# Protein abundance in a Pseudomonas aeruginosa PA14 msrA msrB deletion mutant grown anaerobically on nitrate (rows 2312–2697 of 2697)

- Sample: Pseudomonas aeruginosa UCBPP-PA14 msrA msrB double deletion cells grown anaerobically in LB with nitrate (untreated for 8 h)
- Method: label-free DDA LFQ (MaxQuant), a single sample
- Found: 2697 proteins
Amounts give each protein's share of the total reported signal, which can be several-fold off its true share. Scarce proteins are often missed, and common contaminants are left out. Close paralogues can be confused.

2312. phoR (Phosphate regulon sensor protein PhoR); 8.7 ppm
2313. lysP (APC family lysine-specific permease); 8.7 ppm
2314. cobD (Cobalamin biosynthesis protein CobD); 8.6 ppm
2315. gpmA (Putative phosphoglycerate mutase); 8.6 ppm
2316. PA14_13680 (Putative short-chain dehydrogenase); 8.6 ppm
2317. queC (7-cyano-7-deazaguanine synthase); 8.6 ppm
2318. sbcD (Nuclease SbcCD subunit D); 8.6 ppm
2319. PA14_40280 (Peptidase); 8.6 ppm
2320. fdnH (Formate dehydrogenase iron-sulfur subunit); 8.6 ppm
2321. PA14_24330 (Putative export protein); 8.6 ppm
2322. PA14_58230 (DUF2135 domain-containing protein); 8.5 ppm
2323. PA14_02650 (Putative malonate utilization transcriptional regulator); 8.5 ppm
2324. PA14_31890 (Putative RND efflux transporter); 8.5 ppm
2325. PA14_64470 (MOSC domain-containing protein); 8.5 ppm
2326. creB (Two-component response regulator CreB); 8.5 ppm
2327. znuC (Zinc import ATP-binding protein ZnuC); 8.5 ppm
2328. PA14_01150 (DUF1795 domain-containing protein); 8.5 ppm
2329. tusA (Sulfur carrier protein TusA); 8.5 ppm
2330. PA14_44180 (Putative transcriptional regulator, lysR family); 8.4 ppm
2331. PA14_12780 (Probable two-component response regulator); 8.4 ppm
2332. PA14_14550 (Uncharacterized protein); 8.4 ppm
2333. pilW (Type 4 fimbrial biogenesis protein PilW); 8.4 ppm
2334. PA14_31010 (Putative cation efflux system protein); 8.4 ppm
2335. PA14_11940 (Lon N-terminal domain-containing protein); 8.4 ppm
2336. PA14_25420 (PilZ domain-containing protein); 8.4 ppm
2337. PA14_16890 (Putative auxiliary component of ABC transporter); 8.4 ppm
2338. PA14_68090 (Putative amino acid ABC transporter, permease protein); 8.4 ppm
2339. PA14_65380 (t(6)A37 threonylcarbamoyladenosine biosynthesis protein TsaE); 8.3 ppm
2340. PA14_36660 (Putative Zn-dependent alcohol dehydrogenase); 8.3 ppm
2341. PA14_21070 (Putative MerR-family transcriptional regulator); 8.3 ppm
2342. PA14_03730 (Putative fatty acid desaturase); 8.3 ppm
2343. PA14_52070 (Probable transcriptional regulator); 8.3 ppm
2344. PA14_53750 (Aminotran_5 domain-containing protein); 8.3 ppm
2345. PA14_60050 (Putative plasmid stablization protein); 8.3 ppm
2346. trxB2 (Thioredoxin reductase); 8.2 ppm
2347. PA14_49540 (R2K_3 domain-containing protein); 8.2 ppm
2348. czcD (Putative cation efflux system protein); 8.2 ppm
2349. arcD (Arginine/ornithine antiporter); 8.2 ppm
2350. PA14_27230 (Putative transcriptional regulator, MarR family); 8.2 ppm
2351. PA14_56140 (DUF4350 domain-containing protein); 8.1 ppm
2352. PA14_40080 (Uncharacterized protein); 8.1 ppm
2353. ycaL (Putative putative Zn-dependent protease with chaperone function); 8.1 ppm
2354. bglX (Periplasmic beta-glucosidase); 8.1 ppm
2355. PA14_46300 (Putative O-methyltransferase); 8.1 ppm
2356. PA14_61870 (Dipeptidase); 8 ppm
2357. PA14_24230 (Metallophos domain-containing protein); 8 ppm
2358. mesJ (tRNA(Ile)-lysidine synthase); 8 ppm
2359. flgN (Putative export chaperone involved in flagellar synthesis); 8 ppm
2360. PA14_04700 (Sel1 repeat family protein); 8 ppm
2361. PA14_15360 (Uncharacterized protein); 8 ppm
2362. PA14_04830 (Putative acetyltransferase); 8 ppm
2363. PA14_51480 (HPt domain-containing protein); 7.9 ppm
2364. PA14_30390 (Putative sulphur reductase protein); 7.9 ppm
2365. PA14_01390 (Putative Sco1/SenC family protein); 7.9 ppm
2366. cbrA (Histidine kinase); 7.9 ppm
2367. PA14_64640 (Putative transcriptional regulator, TetR family); 7.9 ppm
2368. PA14_37780 (DUF218 domain-containing protein); 7.9 ppm
2369. PA14_10820 (Putative HDIG domain protein); 7.9 ppm
2370. motY (Putative outer membrane protein, OmpA family); 7.9 ppm
2371. PA14_31470 (Putative acyl-CoA synthetases (AMP-forming)); 7.8 ppm
2372. PA14_48860 (DNA-3-methyladenine glycosylase I); 7.8 ppm
2373. PA14_45340 (Heme exporter protein D); 7.8 ppm
2374. PA14_49930 (S1 motif domain-containing protein); 7.8 ppm
2375. aguB (N-carbamoylputrescine amidohydrolase); 7.8 ppm
2376. PA14_56040 (Putative deacetylase); 7.8 ppm
2377. PA14_13650 (Putative sugar phosphatase); 7.8 ppm
2378. PA14_03010 (Putative transcriptional regulator, TetR family); 7.7 ppm
2379. PA14_28770 (Shedu protein SduA C-terminal domain-containing protein); 7.7 ppm
2380. PA14_16030 (Putative sodium/hydrogen exchanger); 7.7 ppm
2381. PA14_29820 (Putative exported protein); 7.7 ppm
2382. PA14_54130 (Probable transcriptional regulator); 7.6 ppm
2383. PA14_27570 (Putative GAF domain-containing protein); 7.6 ppm
2384. rhs (RHS repeat protein); 7.6 ppm
2385. PA14_43720 (Putative transcriptional regulator); 7.6 ppm
2386. PA14_04030 (Putative lysophospholipase); 7.6 ppm
2387. PA14_05660 (Putative transciptional regulator); 7.5 ppm
2388. PA14_65160 (Putative membrane protein); 7.5 ppm
2389. aguR (Transcriptional regulator AguR); 7.5 ppm
2390. PA14_24420 (DUF58 domain-containing protein); 7.4 ppm
2391. PA14_60970 (Cyclic diguanosine monophosphate-binding protein); 7.3 ppm
2392. PA14_29320 (Putative NADH dehydrogenase, FAD-containing subunit); 7.3 ppm
2393. sbp (Sulfate-binding protein); 7.3 ppm
2394. PA14_35780 (Ferritin-like domain-containing protein); 7.3 ppm
2395. pscJ (Lipoprotein); 7.2 ppm
2396. PA14_14330 (Probable chaperone); 7.2 ppm
2397. phnC2 (Phosphonates import ATP-binding protein PhnC 2); 7.2 ppm
2398. bpt (Aspartate/glutamate leucyltransferase); 7.2 ppm
2399. PA14_37200 (ATPase); 7.1 ppm
2400. exbD (Putative biopolymer transport protein); 7.1 ppm
2401. PA14_40180 (Putative oxidoreductase subunit); 7.1 ppm
2402. rnd (Ribonuclease D); 7.1 ppm
2403. PA14_44820 (5-hydroxyisourate hydrolase); 7.1 ppm
2404. PA14_67970 (Putative dehydrogenase); 7.1 ppm
2405. bkdR (Transcriptional regulator BkdR); 7.1 ppm
2406. PA14_31270 (DUF1016 domain-containing protein); 7 ppm
2407. PA14_50890 (Class I SAM-dependent methyltransferase); 7 ppm
2408. PA14_67840 (Putative ABC-type amino acid transporter); 6.9 ppm
2409. PA14_14360 (Putative sodium/sulphate transporter); 6.9 ppm
2410. PA14_41450 (DUF1289 domain-containing protein); 6.9 ppm
2411. PA14_05020 (Uncharacterized protein); 6.9 ppm
2412. hemD (Uroporphyrinogen-III synthase); 6.8 ppm
2413. sixA (Putative phosphohistidine phosphatase SixA); 6.8 ppm
2414. PA14_19860 (Transglut_core2 domain-containing protein); 6.8 ppm
2415. PA14_56110 (Putative membrane protein); 6.8 ppm
2416. waaA (3-deoxy-D-manno-octulosonic acid transferase); 6.7 ppm
2417. PA14_45190 (Putative glycerol kinase); 6.7 ppm
2418. nosY (Nitrous-oxide reductase, nosY component); 6.7 ppm
2419. PA14_49070 (CoA transferase); 6.7 ppm
2420. PA14_51220 (Probable glycosyl transferase); 6.7 ppm
2421. PA14_30080 (DUF7931 domain-containing protein); 6.7 ppm
2422. PA14_02060 (Putative outer membrane protein); 6.7 ppm
2423. PA14_29000 (Putative protease); 6.7 ppm
2424. kup (Probable potassium transport system protein Kup); 6.6 ppm
2425. PA14_31680 (Autotransporter assembly factor TamA); 6.6 ppm
2426. PA14_41880 (Universal stress protein); 6.6 ppm
2427. fabF2 (3-oxoacyl-[acyl-carrier-protein] synthase 2); 6.6 ppm
2428. PA14_49790 (Probable transcriptional regulator); 6.5 ppm
2429. PA14_14060 (Putative long-chain-fatty-acid-CoA ligase); 6.5 ppm
2430. trpD (Anthranilate phosphoribosyltransferase); 6.5 ppm
2431. PA14_60650 (3-phosphate/5-hydroxy nucleic acid ligase); 6.5 ppm
2432. PA14_68420 (Putative transcriptional regulator, LysR family); 6.4 ppm
2433. PA14_43650 (Putative outer membrane receptor protein); 6.4 ppm
2434. glcE (Glycolate oxidase subunit GlcE); 6.4 ppm
2435. PA14_70770 (Putative metal ion transporter); 6.4 ppm
2436. prtR (Transcriptional regulator PrtR); 6.4 ppm
2437. yafE (Putative biotin synthesis protein); 6.4 ppm
2438. PA14_40550 (Putative transcriptional regulator, LysR family); 6.3 ppm
2439. PA14_56620 (Putative transcriptional regulator); 6.3 ppm
2440. PA14_42090 (Putative acyl-CoA thiolase); 6.3 ppm
2441. motD (Chemotaxis protein, MotD); 6.3 ppm
2442. PA14_34050 (Type VI secretion system contractile sheath large subunit); 6.3 ppm
2443. rimO (Ribosomal protein uS12 methylthiotransferase RimO); 6.2 ppm
2444. PA14_47010 (Lipoprotein); 6.2 ppm
2445. PA14_40300 (Phosphotransferase system, HPr-related protein); 6.2 ppm
2446. plsX (Phosphate acyltransferase); 6.2 ppm
2447. arnT (Undecaprenyl phosphate-alpha-4-amino-4-deoxy-L-arabinose arabinosyl transferase); 6.2 ppm
2448. PA14_44390 (Putative cytochrome c oxidase subunit); 6.2 ppm
2449. spuH (Polyamine transport protein PotI); 6.1 ppm
2450. PA14_43740 (Putative 5-oxo-L-prolinase); 6.1 ppm
2451. PA14_71580 (DUF3299 domain-containing protein); 6.1 ppm
2452. fixI (Putative cation-transporting P-type ATPase); 6.1 ppm
2453. PA14_72600 (Putative lipoprotein); 6 ppm
2454. cobT (Nicotinate-nucleotide--dimethylbenzimidazole phosphoribosyltransferase); 6 ppm
2455. PA14_34450 (Putative transcriptional regulator, AraC family); 6 ppm
2456. PA14_24180 (Chromosome partitioning protein ParA); 6 ppm
2457. PA14_20820 (Putative two-component response regulator); 6 ppm
2458. fliO (Flagellar protein); 6 ppm
2459. gluQ (Glutamyl-Q tRNA(Asp) synthetase); 6 ppm
2460. PA14_26590 (Putative transcriptional regulator, GntR family); 6 ppm
2461. PA14_18640 (Putative oxidoreductase, molybdopterin-binding); 5.9 ppm
2462. xdhA (Xanthine dehydrogenase); 5.9 ppm
2463. PA14_70740 (Putative exported protein); 5.9 ppm
2464. PA14_34680 (Putative amino acid oxidase); 5.9 ppm
2465. PA14_05920 (Putative membrane protein); 5.9 ppm
2466. PA14_46290 (Putative transcriptional regulator, TetR family); 5.9 ppm
2467. glxR (Putative oxidoreductase); 5.9 ppm
2468. PA14_43230 (DUF5086 domain-containing protein); 5.9 ppm
2469. PA14_26600 (Putative sigma-70 factor, ECF subfamily); 5.9 ppm
2470. PA14_04780 (Putative oxidoreductase, GMC family); 5.9 ppm
2471. phaE (Uncharacterized protein); 5.9 ppm
2472. cmoB (tRNA U34 carboxymethyltransferase); 5.8 ppm
2473. rimI ([Ribosomal protein S18]-alanine N-acetyltransferase); 5.8 ppm
2474. PA14_35880 (Probable aldehyde dehydrogenase); 5.8 ppm
2475. PA14_21860 (Sel1 repeat family protein); 5.8 ppm
2476. PA14_31440 (DUF4946 domain-containing protein); 5.7 ppm
2477. rnfC (Ion-translocating oxidoreductase complex subunit C); 5.7 ppm
2478. PA14_56990 (Chromosome partitioning protein ParB); 5.6 ppm
2479. hasR (Haem uptake outer membrane receptor HasR); 5.6 ppm
2480. phaA (Probable NADH dehydrogenase); 5.6 ppm
2481. lpxH (UDP-2,3-diacylglucosamine hydrolase); 5.6 ppm
2482. PA14_28320 (Putative transcriptional regulator, TetR family); 5.6 ppm
2483. ubiX (Flavin prenyltransferase UbiX); 5.6 ppm
2484. PA14_48970 (Helix destabilizing protein of bacteriophage Pf1); 5.5 ppm
2485. act (Putative transcriptional activator); 5.5 ppm
2486. PA14_12270 (DUF218 domain-containing protein); 5.5 ppm
2487. yajR (Probable major facilitator superfamily (MFS) transporter); 5.5 ppm
2488. dmsR (Putative two-component response regulator); 5.4 ppm
2489. gbuA (Guanidinobutyrase); 5.4 ppm
2490. fleR (Two-component response regulator); 5.4 ppm
2491. PA14_50240 (Flagellar protein FliT); 5.4 ppm
2492. kptA (Probable RNA 2'-phosphotransferase); 5.4 ppm
2493. xdhB (Xanthine dehydrogenase); 5.4 ppm
2494. cpg2 (Carboxypeptidase G2); 5.4 ppm
2495. PA14_62670 (Uncharacterized protein); 5.3 ppm
2496. pqqB (Coenzyme PQQ synthesis protein B); 5.3 ppm
2497. pxpA (5-oxoprolinase subunit A); 5.2 ppm
2498. kefB (Glutathione-regulated potassium-efflux system protein KefB); 5.2 ppm
2499. PA14_70110 (Putative cardiolipin synthase); 5.2 ppm
2500. PA14_72130 (CENP-V/GFA domain-containing protein); 5.2 ppm
2501. PA14_49020 (DNA-binding protein); 5.2 ppm
2502. thiL (Thiamine-monophosphate kinase); 5.2 ppm
2503. PA14_26570 (Putative transcriptional regulator); 5.2 ppm
2504. fadH1 (2,4-dienoyl-CoA reductase FadH1); 5.2 ppm
2505. pqsL (Putative FAD-dependent monooxygenase); 5.2 ppm
2506. PA14_23700 (Transcriptional regulator, LysR family); 5.1 ppm
2507. proV (Putative ATP-binding component of ABC transporter); 5.1 ppm
2508. flgI (Flagellar P-ring protein); 5.1 ppm
2509. PA14_14010 (Putative amino acid oxidase); 5 ppm
2510. PA14_67040 (Putative amino acid ABC transporter, permease protein); 5 ppm
2511. PA14_61890 (Protein TonB); 5 ppm
2512. PA14_36420 (Histidine kinase); 5 ppm
2513. PA14_05480 (Putative monoamine oxidase); 5 ppm
2514. PA14_23590 (Putative transcriptional regulator); 5 ppm
2515. PA14_14810 (Fe-S assembly protein IscX); 5 ppm
2516. phnR (Putative transcriptional regulator, LysR family); 4.9 ppm
2517. PA14_47130 (DUF883 domain-containing protein); 4.9 ppm
2518. yfjD (Putative hemolysin containing a CBS domain); 4.9 ppm
2519. PA14_30440 (Putative enzyme); 4.9 ppm
2520. PA14_49740 (Uncharacterized protein); 4.9 ppm
2521. PA14_58820 (FAD/FMN-containing dehydrogenase); 4.9 ppm
2522. yaeL (Zinc metalloprotease); 4.9 ppm
2523. mltG (Endolytic murein transglycosylase); 4.9 ppm
2524. PA14_65010 (Cytokinin riboside 5-monophosphate phosphoribohydrolase); 4.8 ppm
2525. PA14_31040 (Putative cation efflux system protein); 4.8 ppm
2526. xcpX (Type II secretion system protein K); 4.8 ppm
2527. PA14_13610 (Putative permease component of an ABC-type transpo); 4.8 ppm
2528. PA14_47440 (Putative 2-hydroxyacid dehydrogenase); 4.8 ppm
2529. kdpD (Histidine kinase); 4.8 ppm
2530. wbpW (Mannose-1-phosphate guanylyltransferase); 4.8 ppm
2531. PA14_72030 (Class I SAM-dependent methyltransferase); 4.7 ppm
2532. ptpA (Protein-tyrosine-phosphatase); 4.7 ppm
2533. PA14_36390 (Putative methylase); 4.7 ppm
2534. PA14_68440 (Putative oxidoreductase, molybdopterin-binding); 4.7 ppm
2535. PA14_67530 (Putative membrane protein); 4.7 ppm
2536. PA14_05280 (Putative pre-16S rRNA nuclease); 4.7 ppm
2537. PA14_22410 (N-acetyltransferase); 4.7 ppm
2538. exsA (Transcriptional regulator ExsA); 4.7 ppm
2539. PA14_50900 (UPF0225 protein PA14_50900); 4.7 ppm
2540. PA14_64910 (Putative transcriptional regulator, LysR family); 4.6 ppm
2541. argP (HTH-type transcriptional regulator ArgP); 4.6 ppm
2542. PA14_02030 (Putative transcriptional regulator, AraC family); 4.6 ppm
2543. PA14_54050 (Methyltranfer_dom domain-containing protein); 4.6 ppm
2544. PA14_13940 (Putative S-type pyocin protein); 4.6 ppm
2545. copR (Putative two-component response regulator); 4.5 ppm
2546. PA14_27900 (Putative transcriptional regulator); 4.5 ppm
2547. PA14_50940 (WHy domain-containing protein); 4.5 ppm
2548. flgK (Flagellar hook-associated protein 1); 4.4 ppm
2549. lys (Putative lytic enzyme); 4.4 ppm
2550. PA14_00750 (Putative aminopeptidase); 4.4 ppm
2551. PA14_67120 (Putative pyrophosphatase); 4.4 ppm
2552. PA14_20600 (DUF3313 domain-containing protein); 4.3 ppm
2553. prpR (Probable propionate catabolism operon regulator); 4.3 ppm
2554. glsA (Glutaminase); 4.3 ppm
2555. PA14_12540 (Pseudouridine synthase); 4.3 ppm
2556. ybiT (Putative ATP-binding component of ABC transporter); 4.3 ppm
2557. PA14_18070 (Putative periplasmic metal-binding protein); 4.3 ppm
2558. ptxS (Transcriptional regulator PtxS); 4.3 ppm
2559. PA14_26140 (Putative transcriptional regulator); 4.2 ppm
2560. uvrC (UvrABC system protein C); 4.2 ppm
2561. PA14_06880 (Putative transcriptional regulator, LysR family); 4.2 ppm
2562. PA14_67260 (Probable histidine/phenylalanine ammonia-lyase); 4.2 ppm
2563. PA14_45210 (Putative D-aminopeptidase); 4.2 ppm
2564. tis1 (Immune protein Tis1); 4.2 ppm
2565. alkA (DNA-3-methyladenine glycosidase II); 4.1 ppm
2566. cmaX (Putative cytoplasmic membrane-associated protein); 4.1 ppm
2567. PA14_31720 (Putative lysophospholipas); 4.1 ppm
2568. PA14_12680 (Possible short-chain dehydrogenase); 4.1 ppm
2569. PA14_29830 (Putative methyltransferase); 4.1 ppm
2570. PA14_07500 (cyclic-guanylate-specific phosphodiesterase); 4.1 ppm
2571. PA14_48770 (Putative transcriptional regulator); 4 ppm
2572. gltF (Putative permease of ABC sugar transporter); 4 ppm
2573. pcrV (Type III secretion protein PcrV); 4 ppm
2574. miaA (tRNA dimethylallyltransferase); 4 ppm
2575. PA14_08490 (Uncharacterized protein); 4 ppm
2576. PA14_19205 (Nudix hydrolase domain-containing protein); 4 ppm
2577. PA14_27280 (Putative transcriptional regulator, LysR family); 4 ppm
2578. PA14_14530 (Cyclic-guanylate-specific phosphodiesterase); 4 ppm
2579. PA14_25590 (Putative hydrolase); 3.9 ppm
2580. PA14_47420 (Metal/formaldehyde-sensitive transcriptional repressor); 3.9 ppm
2581. PA14_34490 (Putative acyl-CoA dehydrogenase); 3.9 ppm
2582. ispA (Geranyltranstransferase); 3.8 ppm
2583. PA14_72770 (DUF3301 domain-containing protein); 3.8 ppm
2584. cioA (CioA, cyanide insensitive terminal oxidase); 3.8 ppm
2585. PA14_09790 (Putative transcriptional regulator); 3.8 ppm
2586. PA14_59550 (Uncharacterized protein); 3.8 ppm
2587. PA14_26780 (DUF2897 family protein); 3.8 ppm
2588. gpo (Glutathione peroxidase); 3.8 ppm
2589. PA14_07450 (Fido domain-containing protein); 3.7 ppm
2590. exoT (Exoenzyme T); 3.7 ppm
2591. PA14_04430 (NRDE family protein); 3.7 ppm
2592. PA14_36250 (DUF1911 domain-containing protein); 3.7 ppm
2593. PA14_40780 (DUF934 domain-containing protein); 3.7 ppm
2594. PA14_53390 (DegV domain-containing protein); 3.7 ppm
2595. cas1 (CRISPR-associated endonuclease Cas1); 3.7 ppm
2596. sutA (Transcriptional regulator SutA); 3.6 ppm
2597. PA14_09680 (Histidine kinase); 3.6 ppm
2598. PA14_50330 (Methyltranfer_dom domain-containing protein); 3.6 ppm
2599. PA14_31750 (Putative acyltransferase); 3.6 ppm
2600. PA14_68080 (Putative amino acid ABC transporter, permease protein); 3.5 ppm
2601. PA14_13150 (Putative transcriptional regulator); 3.5 ppm
2602. PA14_42770 (Putative hydrolase); 3.5 ppm
2603. yjbN (tRNA-dihydrouridine(20/20a) synthase); 3.5 ppm
2604. PA14_21210 (Phosphoethanolamine transferase EptA); 3.5 ppm
2605. lpxK (Tetraacyldisaccharide 4'-kinase); 3.5 ppm
2606. PA14_14250 (SRPBCC family protein); 3.4 ppm
2607. PA14_51960 (UPF0761 membrane protein PA14_51960); 3.4 ppm
2608. PA14_35250 (Putative transcriptional regulator, LysR family); 3.4 ppm
2609. PA14_65090 (GGDEF domain-containing protein); 3.3 ppm
2610. PA14_19430 (Putative acyl-CoA thiolase); 3.3 ppm
2611. PA14_32940 (Transcriptional regulatory protein TyrR); 3.3 ppm
2612. ilvG (Putative phosphonopyruvate decarboxylase); 3.3 ppm
2613. gntR (Transcriptional regulator GntR); 3.3 ppm
2614. styD (Putative aldehyde dehydrogenase); 3.3 ppm
2615. PA14_24400 (Putative von Willebrand factor type A domain); 3.2 ppm
2616. flgG (Flagellar basal-body rod protein FlgG); 3.2 ppm
2617. PA14_21120 (Secreted protein); 3.2 ppm
2618. PA14_43760 (PBPb domain-containing protein); 3.2 ppm
2619. rbsC (Ribose ABC transporter, permease protein); 3.1 ppm
2620. PA14_35300 (Gluconate 2-dehydrogenase subunit 3 family protein); 3.1 ppm
2621. bioD (ATP-dependent dethiobiotin synthetase BioD); 3 ppm
2622. mltA (Membrane-bound lytic murein transglycosylase A); 3 ppm
2623. PA14_23630 (Putative thioesterase); 2.9 ppm
2624. amiB (N-acetylmuramoyl-L-alanine amidase); 2.9 ppm
2625. PA14_68620 (acidPPc domain-containing protein); 2.9 ppm
2626. PA14_17720 (Putative transcriptional regulator, LuxR family); 2.8 ppm
2627. speH (S-adenosylmethionine decarboxylase proenzyme); 2.8 ppm
2628. PA14_11740 (PBPb domain-containing protein); 2.8 ppm
2629. PA14_49920 (Uncharacterized protein); 2.8 ppm
2630. PA14_37290 (Putative allophanate hydrolase subunit 1); 2.8 ppm
2631. PA14_68390 (Putative hydrolase); 2.8 ppm
2632. PA14_72010 (Putative glycosyltransferase); 2.8 ppm
2633. PA14_18210 (Putative deoxyribonuclease, TatD family); 2.8 ppm
2634. PA14_02750 (Putative transcriptional regulator); 2.8 ppm
2635. PA14_00410 (Putative dioxygenase); 2.8 ppm
2636. xerC (Tyrosine recombinase XerC); 2.7 ppm
2637. PA14_45090 (N-methyl-d-aspartate receptor nmdar2c subunit); 2.7 ppm
2638. PA14_72760 (Putative beta-lactamase); 2.7 ppm
2639. tatB (Sec-independent protein translocase protein TatB); 2.7 ppm
2640. PA14_53270 (MAPEG family protein); 2.7 ppm
2641. PA14_28380 (Cupin_3 domain-containing protein); 2.6 ppm
2642. cc4 (Cytochrome c4); 2.6 ppm
2643. PA14_32770 (Secreted protein); 2.6 ppm
2644. mucA (Anti-sigma factor MucA); 2.6 ppm
2645. xseB (Exodeoxyribonuclease 7 small subunit); 2.6 ppm
2646. fdxA (Ferredoxin); 2.6 ppm
2647. wspB (CheW-like domain-containing protein); 2.5 ppm
2648. PA14_12770 (TIGR03862 family flavoprotein); 2.5 ppm
2649. cysA (Sulfate transport protein CysA); 2.5 ppm
2650. orfJ (Putative glycosyl transferase); 2.5 ppm
2651. PA14_24410 (DUF4381 domain-containing protein); 2.5 ppm
2652. PA14_41270 (Histidine kinase); 2.4 ppm
2653. feoA (Putative iron transport protein); 2.4 ppm
2654. PA14_56210 (Tetratricopeptide repeat protein); 2.4 ppm
2655. PA14_02870 (Putative transcriptional regulator); 2.4 ppm
2656. PA14_44260 (Putative oxidoreductase); 2.3 ppm
2657. PA14_45250 (Putative transcriptional regulator); 2.3 ppm
2658. PA14_37120 (Putative transcriptional regulator, LysR family); 2.3 ppm
2659. PA14_22960 (Histidine kinase); 2.3 ppm
2660. betC (Choline sulfatase); 2.3 ppm
2661. nagE (Putative Phosphotransferase system, N-acetylglucosamine-specific enzyme IIABC); 2.3 ppm
2662. PA14_61450 (Cupin fold metalloprotein WbuC cupin domain-containing protein); 2.2 ppm
2663. guaD (Guanine deaminase); 2.2 ppm
2664. PA14_00890 (Putative serine/threonine phosphoprotein phosphatase); 2.1 ppm
2665. rnfG (Ion-translocating oxidoreductase complex subunit G); 2.1 ppm
2666. mtlZ (Fructokinase); 2 ppm
2667. PA14_24240 (Rhomboid family intramembrane serine protease); 2 ppm
2668. PA14_28530 (Putative membrane protein); 2 ppm
2669. rodA (Peptidoglycan glycosyltransferase MrdB); 2 ppm
2670. PA14_00310 (Putative peptidyl-prolyl isomerase); 1.9 ppm
2671. PA14_56800 (RING-type E3 ubiquitin transferase); 1.9 ppm
2672. PA14_17730 (Putative carbon-nitrogen hydrolase family protein); 1.9 ppm
2673. PA14_09690 (Putative two-component response regulator); 1.9 ppm
2674. PA14_29690 (Patatin-like phospholipase family protein); 1.8 ppm
2675. PA14_61620 (Putative transcriptional regulator, MerR family); 1.8 ppm
2676. PA14_11350 (Methyltransferase); 1.8 ppm
2677. PA14_07140 (Uncharacterized protein); 1.7 ppm
2678. PA14_43790 (Putative aldehyde dehydrogenase); 1.7 ppm
2679. pscL (Type III export protein PscL); 1.7 ppm
2680. PA14_60770 (Putative outer membrane protein); 1.6 ppm
2681. PA14_05120 (YggU family protein); 1.6 ppm
2682. PA14_53790 (Probable haloacid dehalogenase); 1.6 ppm
2683. PA14_72650 (Putative transcriptional regulator); 1.5 ppm
2684. ubiK (Ubiquinone biosynthesis accessory factor UbiK); 1.5 ppm
2685. hpcC (5-carboxy-2-hydroxymuconate semialdehyde dehydrogenase); 1.5 ppm
2686. xerD (Tyrosine recombinase XerD); 1.5 ppm
2687. cobQ (Cobyric acid synthase); 1.5 ppm
2688. PA14_51190 (Thiolase_C domain-containing protein); 1.4 ppm
2689. PA14_46310 (Putative ester cyclase); 1.4 ppm
2690. PA14_61280 (Putative epimerase); 1.4 ppm
2691. PA14_38610 (Putative short-chain fatty acid transporter); 1.4 ppm
2692. sstT (Serine/threonine transporter SstT); 1.3 ppm
2693. opdH (Probable porin); 1.3 ppm
2694. PA14_43310 (DUF4893 domain-containing protein); 1 ppm
2695. PA14_14000 (Transcriptional regulator); 0.87 ppm
2696. pchR (Transcriptional regulator PchR); 0.8 ppm
2697. PA14_03285 (DUF3322 and DUF2220 domain-containing protein); 0.61 ppm